== Proteome of a Staphylococcus aureus pknB kinase deletion mutant versus wild type under acid stress ==

PknB (Stk1) is the eukaryote-like Ser/Thr kinase of Staphylococcus aureus and phosphorylates proteins involved in translation, cell division and metabolism. A mutant lacking pknB and the wild-type strain were kept for three days in DMEM acidified to pH 5.5, and whole-cell proteins were compared by label-free mass spectrometry.

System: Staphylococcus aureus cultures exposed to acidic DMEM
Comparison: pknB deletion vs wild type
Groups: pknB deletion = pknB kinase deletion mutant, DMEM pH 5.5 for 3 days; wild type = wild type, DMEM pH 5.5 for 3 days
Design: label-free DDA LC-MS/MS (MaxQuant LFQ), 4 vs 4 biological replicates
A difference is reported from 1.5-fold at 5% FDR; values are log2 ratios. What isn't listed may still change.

Of 1260 proteins tested, 20 were higher and 28 lower in “pknB deletion” than in “wild type”.

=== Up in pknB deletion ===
fnbA – Fibronectin-binding protein A [P14738]: +1.6, 4/4 agree, q=2e-05
sspP – Staphopain A [Q2G2R8]: +1.1, 4/4 agree, q=0.001
xerD – Tyrosine recombinase XerD [Q2FY74]: +1.0, 3/3 agree, q=0.009
SAOUHSC_02468 – Acetolactate synthase, putative [Q2FW49]: +0.9, 4/4 agree, q=0.0003
rpsD – Small ribosomal subunit protein uS4 [Q2FXK6]: +0.9, 4/4 agree, q=2e-05
rpsT – Small ribosomal subunit protein bS20 [Q2FXY6]: +0.9, 4/4 agree, q=0.0003
SAOUHSC_02145 – Uncharacterized protein [Q2FWX6]: +0.8, 4/4 agree, q=0.007
rpsL – Small ribosomal subunit protein uS12 [P0A0H0]: +0.8, 4/4 agree, q=0.001
adh – Alcohol dehydrogenase [Q2G0G1]: +0.7, 4/4 agree, q=0.0005
mgt – Monofunctional glycosyltransferase [Q93Q23]: +0.7, 4/4 agree, q=0.01
SAOUHSC_01110 – Fibrinogen-binding protein [Q2FZC2]: +0.7, 4/4 agree, q=0.003
rpsI – Small ribosomal subunit protein uS9 [Q2FW39]: +0.6, 4/4 agree, q=0.01
rplP – Large ribosomal subunit protein uL16 [Q2FW13]: +0.6, 4/4 agree, q=0.003
rpsR – Small ribosomal subunit protein bS18 [Q2G111]: +0.6, 4/4 agree, q=0.001
SAOUHSC_00115 – Non-specific protein-tyrosine kinase [Q2G1K7]: +0.6, 4/4 agree, q=0.006
hrtB – Putative hemin transport system permease protein HrtB [Q2FVR0]: +0.6, 4/4 agree, q=0.01
ftnA – Bacterial non-heme ferritin [Q2FWZ8]: +0.6, 4/4 agree, q=0.0007
fabZ – 3-hydroxyacyl-[acyl-carrier-protein] dehydratase FabZ [Q2FWF5]: +0.6, 4/4 agree, q=0.001
SAOUHSC_00362 – NDxxF motif lipoprotein [Q2G0Z9]: +0.6, 4/4 agree, q=0.03
rpsM – Small ribosomal subunit protein uS13 [Q2FW30]: +0.6, 4/4 agree, q=0.001

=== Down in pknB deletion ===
rocD – Ornithine aminotransferase [Q2FZU6]: -1.2, 4/4 agree, q=2e-05
SAOUHSC_00197 – Glutaryl-CoA dehydrogenase [Q2G1C8]: -0.9, 4/4 agree, q=0.003
lyrA – Lysostaphin resistance protein A [Q2FVT1]: -0.8, 4/4 agree, q=0.0001
SAOUHSC_02425 – UPF0457 protein SAOUHSC_02425 [Q2FW79]: -0.8, 4/4 agree, q=0.0009
hutG – Formimidoylglutamase [Q2FVT2]: -0.8, 4/4 agree, q=0.0006
isdI – Heme oxygenase (staphylobilin-producing) 2 [Q2G1J2]: -0.8, 4/4 agree, q=0.004
mcsA – Protein-arginine kinase activator protein [Q2G0P7]: -0.8, 3/3 agree, q=0.003
SAOUHSC_01988 – Putative tRNA (cytidine(34)-2-O)-methyltransferase [Q2FX89]: -0.8, 4/4 agree, q=0.003
SAOUHSC_02075 – Conserved hypothetical phage protein [Q2FX30]: -0.8, 4/4 agree, q=0.003
SAOUHSC_00196 – 6-phosphogluconate dehydrogenase, decarboxylating [Q2G1C9]: -0.8, 4/4 agree, q=0.003
SAOUHSC_02942 – Anaerobic ribonucleoside-triphosphate reductase, putative [Q2FV02]: -0.8, 4/4 agree, q=0.01
SAOUHSC_00979 – N-acetyltransferase domain-containing protein [Q2FZM1]: -0.7, 4/4 agree, q=0.003
SAOUHSC_00175 – Multiple sugar-binding transport ATP-binding protein, putative [Q2G1F0]: -0.7, 4/4 agree, q=0.005
SAOUHSC_01282 – Glutathione peroxidase [Q2FYZ0]: -0.7, 4/4 agree, q=0.001
SAOUHSC_00356 – PepSY domain-containing protein [Q2G105]: -0.7, 4/4 agree, q=0.002
ahpC – Alkyl hydroperoxide reductase C [P0A0B7]: -0.7, 4/4 agree, q=0.0005
gcvH – Glycine cleavage system H protein [Q2FZZ8]: -0.7, 4/4 agree, q=0.002
clpC – ATP-dependent Clp protease ATP-binding subunit ClpC [Q2G0P5]: -0.7, 4/4 agree, q=0.0002
SAOUHSC_00555 – Hydrolase, haloacid dehalogenase-like [Q2G0K5]: -0.6, 4/4 agree, q=0.007
ahpF – Alkyl hydroperoxide reductase subunit F [O05204]: -0.6, 4/4 agree, q=2e-05
SAOUHSC_02855 – LysM domain protein [Q2FV81]: -0.6, 4/4 agree, q=0.008
SAOUHSC_02820 – ABC transporter domain-containing protein [Q2FVB4]: -0.6, 4/4 agree, q=0.004
SAOUHSC_02753 – Membrane protein, putative [Q2FVG1]: -0.6, 4/4 agree, q=0.04
SAOUHSC_01024 – Uncharacterized protein [Q2FZI0]: -0.6, 3/3 agree, q=0.01

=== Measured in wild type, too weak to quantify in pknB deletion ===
SAOUHSC_02218 – Conserved hypothetical phage protein [Q2FWR2]: 4/4 replicates
SAOUHSC_01187 – Non-specific serine/threonine protein kinase [Q2FZ64]: 4/4 replicates
bioA – Adenosylmethionine-8-amino-7-oxononanoate aminotransferase [Q2FVJ6]: 4/4 replicates
bioB – Biotin synthase [Q2FVJ7]: 4/4 replicates

The Ser/Thr kinase SAOUHSC_01187 was detected only in wild type, as expected for the deletion. Fibronectin-binding protein A and the protease staphopain A rise, and a group of small ribosomal subunit proteins (uS4, bS20, uS12, uS9, bS18, uS13) is modestly higher. The biotin synthesis enzymes BioA and BioB were not detected in the mutant.